Chaetomium thermophilum Uncharacterized protein (CTHT_0048350)

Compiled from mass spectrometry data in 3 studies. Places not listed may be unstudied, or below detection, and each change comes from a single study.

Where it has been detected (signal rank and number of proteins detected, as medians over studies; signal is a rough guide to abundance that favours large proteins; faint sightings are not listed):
  cultured cells [no. 200 of 5000 (1 study)]
  mycelium [no. 2200 of 3700 (1 study)]

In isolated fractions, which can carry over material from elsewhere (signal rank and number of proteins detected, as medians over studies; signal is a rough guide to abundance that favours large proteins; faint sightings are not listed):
  cultured cells, high-molecular-weight SEC fractions [no. 400 of 3000 (1 study)]